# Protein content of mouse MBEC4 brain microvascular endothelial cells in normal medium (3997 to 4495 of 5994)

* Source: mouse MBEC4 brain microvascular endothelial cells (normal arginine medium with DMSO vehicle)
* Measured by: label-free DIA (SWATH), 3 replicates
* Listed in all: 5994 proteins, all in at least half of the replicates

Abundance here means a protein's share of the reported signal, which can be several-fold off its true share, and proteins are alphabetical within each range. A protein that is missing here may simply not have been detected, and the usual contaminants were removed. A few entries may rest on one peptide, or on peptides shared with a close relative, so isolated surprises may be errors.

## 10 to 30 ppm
* 2410002F23Rik
* Aars2
* Abcb6
* Abcc4
* Abhd1
* Abitram
* Abraxas1
* Acad10
* Acox3
* Acss2
* Acyp2
* Aif1l
* Aifm2
* Akap8l
* Aldh1a7
* Aldh5a1
* Alg11
* Alg2
* Alg8
* Amdhd2
* Ankrd46
* Aph1a
* Arb2a
* Arhgap12
* Arhgef10
* Arhgef17
* Arid1b
* Arl6ip4
* Armcx1
* Armcx2
* Armh3
* Arrb1
* Arsa
* Asb6
* Atf7
* Atg16l1
* Atp11c
* Atp6v0a2
* Axl
* Bag5
* Bckdk
* Bcl2l1
* Bcl7b
* Bcl9l
* Bloc1s3
* Brap
* Brd3
* Bsdc1
* Bst2
* Btd
* Ca13
* Cactin
* Cacul1
* Camsap1
* Cbx8
* Cc2d1b
* Ccdc167
* Ccdc186
* Ccdc25
* Ccnb2
* Cd163
* Cd99
* Cdkn2c
* Cebpb
* Cenpq
* Cep43
* Cert1
* Chchd4
* Chd1
* Chm
* Ciao3
* Cisd3
* Ciz1
* Ckb
* Cks2
* Clasrp
* Cldnd1
* Clk3
* Cnot7
* Col4a2
* Crat
* Creb1
* Crot
* Ctu2
* Cuedc1
* Cwc15
* Daxx
* Dcp2
* Decr2
* Des
* Dglucy
* Dhps
* Dhrsx
* Dhx29
* Dhx40
* Diaph3
* Dip2a
* Dnajb12
* Dnajc1
* Dnajc17
* Dnajc21
* Dnajc6
* Dock1
* Dph1
* Dph5
* E2f4
* Eef1akmt4-Ece2/Eef1akmt4
* Efnb2
* Ehmt2
* Eif4ebp2
* Elmo2
* Eloa
* Elovl5
* Elp4
* Epb41l1
* Ephb4
* Eps8
* Esco2
* Exog
* Extl2
* Eya3
* Ezh2
* Fam20b
* Fam3a
* Fam3c
* Fam91a1
* Fbxl20
* Fbxo38
* Fbxo4
* Fbxw11
* Fcsk
* Fdft1
* Fkbp15
* Fn1
* Fnbp1l
* FRRS1
* Ftsj1
* Gab1
* Gcc2
* Gchfr
* Glmn
* Gnb3
* Gnl3l
* Golga1
* Gopc
* Gosr2
* Gpalpp1
* Gpat3
* Gpatch1
* Gramd4
* Gripap1
* Gtf3c3
* Guf1
* Gykl1
* Gys1
* Haus1
* Hcfc2
* Hdac8
* Heatr5a
* Heatr6
* Hebp2
* Herc1
* Hid1
* Hip1r
* Hoxb9
* Hspa1l
* Htatip2
* Hus1
* Hycc1/Hycc2
* Ibtk
* Ifi35
* Ifrd2
* Ilrun
* Ints4
* Ipo8
* Iqsec1
* Irf2bpl
* Isoc2a
* Isy1
* Jmjd1c
* Kiaa2013
* Kif15
* Kif20b
* Kif3a
* Kirrel1
* Klc3
* Klhl11
* Kmt2a
* Lats1
* Leng8
* Lgals9
* Limk2
* Lipa
* Lman2l
* Lmbrd2
* Lmf1
* Lpcat1
* Lrch2
* LRWD1
* Maged2
* Magi3
* Map2k3
* Map2k7
* Map3k2
* Mapkapk2
* Mark3
* Mau2
* Max
* Mcm3ap
* Mcur1
* Med10
* Med20
* Med22
* Med25
* Med27
* Med6
* Med8
* Men1
* Mis12
* Mllt1
* Mphosph8
* Mpp2
* Mrgbp
* Mrm3
* Mroh1
* Mrpl15
* Mrpl33
* Mrpl47
* Mrps11
* Mrps21
* Msra
* Mtmr1
* Mvb12a
* Myo7a
* Mzt1
* Naa30
* Nars2
* Nbas
* Nbdy
* Ncaph2
* Nck2
* Nde1
* Ndufaf7
* Nek3
* Nf2
* Nfyb
* Ngly1
* Niban1
* Nme4
* Nmi
* Noc3l
* Nom1
* Nop53
* Nosip
* Npepl1
* Npr2
* Nqo2
* Nr2c2
* Nr2f1/Nr2f6/Nr2f2
* Nt5c3a
* Nuf2
* Ogfod1
* Oosp2
* Orc5
* Os9
* Osbpl3
* Ostm1
* Otud7b/Otud7a
* Otulin
* Oxnad1
* P10404 (MLV-related proviral Env polyprotein)
* P3h4
* Pafah2
* Pakap
* Pan3
* Pank4
* Pawr
* Paxbp1
* Pcca
* Pccb
* Pcdha12
* Pcdhga11
* Pcolce
* Pdpr
* Pex11b
* Pex3
* Pfkfb4/Pfkfb2
* Pgghg
* Phf3
* Pik3r4
* Pitpnm1
* Pklr
* Plekhf1
* Pmf1
* Pnpla6
* Pofut1
* Polr2m
* Polr3b
* Ppcs
* Ppm1l
* Ppp1r12c
* Ppp1r9b
* Prkag2
* Prmt7
* Procr
* Prorsd1
* Ptar1
* Ptdss2
* Ptgfrn
* Q8C5K5 (Uncharacterized protein CXorf38 homolog)
* Q8VCE4 (Uncharacterized protein C9orf40 homolog)
* Q9D7E4 (UPF0449 protein C19orf25 homolog)
* Rab12
* Rab13
* Rab24
* Rab30
* Rabep1
* Rabepk
* Rabgef1
* Rabl2
* Rbm7
* Rbsn
* Rcor1/Rcor3
* Recql
* Reep4
* Rgs4
* Riok2
* Riox1
* Ripor1
* Rmdn1
* Rnf114
* Rnf214
* Rp2
* Rpap1
* Rps6ka4
* Rps6kb1
* Rptor
* Rsbn1l
* Rsrc1
* Rufy1
* Rxrb
* Sacs
* Sbf1
* Scaf1
* Scaf4
* Scly
* Sec14l1
* Sec61a2
* Selenot
* Senp1
* Senp3
* Septin6
* Serinc1
* Serpina3i
* Setd2
* Sidt2
* Slc12a7
* Slc23a2
* Slc25a17
* Slc25a40
* Slc30a1
* Slc33a1
* Slc35a1
* Slc35b1
* Slc38a10
* Slc44a1
* Slc7a6os
* Smad5
* Smarcad1
* Smyd2
* Snap47
* Snx16
* Snx30
* Snx8
* Sparc
* Sppl2a
* Spryd7
* Spty2d1
* Sqle
* Ss18
* Stam
* Stard13
* Stard3nl
* Stard5
* Stat2
* Stat5b
* Stom
* Stx2
* Stxbp5
* Suds3
* Sumf1
* Tacc1
* Taf11
* Taf12
* Taf4
* Taf6
* Taf6l
* Taf9/Taf9b
* Taok3
* Tap1
* Tatdn1
* Tbk1
* Tbpl1
* Tdp1
* Tdp2
* Tdrd7
* Ten1
* Tent4b
* Tet3
* Tex264
* Tfdp1
* Tgm2
* Them6
* Thtpa
* Thyn1
* Tlk1/Tlk2
* Tmed1
* Tmed3
* Tmem165
* Tmem181a
* Tmem230
* Tmem237
* Tmem245
* Tmem256
* Tmem41b
* Tmem97
* Tmx2
* Tnfaip2
* Tom1l1
* Tprkb
* Tram2
* Trappc11
* Trappc13
* Trappc6b
* Trappc8
* Triap1
* Trim25
* Trim32
* Trim33
* Trim59
* Triobp
* Trmt10c
* Trmt11
* Trmt1l
* Ttc13
* Ttc33
* Ttc39b
* Tut7
* Txnl4a
* Txnrd3
* Ube2f
* Ubp1
* Ubr7
* Ubxn6
* Uevld
* Ufsp1
* Upf3b
* Uqcc4
* Urm1
* Uros
* Usp16
* Usp3
* Usp42
* Usp48
* Utp11
* Vars2
* Vhl
* Virma
* Vps13c
* Vps33a
* Vps50
* Wasf1
* Wbp4
* Wdr45
* Whr1
* Wtap
* Wwc2
* Wwox
* Xpo4
* Yif1b
* Yipf5
* Yju2
* Ythdc2
* Yy1
* Zbtb20
* Zbtb7a
* Zc3h13
* Zcchc17
* Zdhhc17
* Zfhx4/Zfhx3
* Zfp36l1/Zfp36l2
* Zfyve16
* Zmym2
* Zmynd8
* Znf687
* Znf830
* Zswim8
* Zwilch
* Zzef1